MRPL44 Large ribosomal subunit protein mL44 in Sus scrofa

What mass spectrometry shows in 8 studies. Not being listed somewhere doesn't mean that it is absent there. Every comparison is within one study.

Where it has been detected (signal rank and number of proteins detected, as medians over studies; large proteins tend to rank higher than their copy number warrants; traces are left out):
- stomach fundus [rank 830 of 2400 (1 study)]
- anterior pituitary cells [rank 1900 of 6400 (1 study)]
- granulosa cells [rank 1700 of 3100 (1 study)]
- pancreatic ductal organoids [rank 2900 of 8300 (1 study)]
- right ventricle [rank 2600 of 5000 (1 study)]
- left ventricle [rank 2700 of 5000 (1 study)]
- left atrium [rank 3100 of 5200 (1 study)]
- pancreas [rank 3800 of 6900 (1 study)]
- liver [rank 3500 of 5600 (1 study)]
- right atrium [rank 3400 of 5200 (1 study)]
- pituitary gland [rank 4100 of 6400 (1 study)]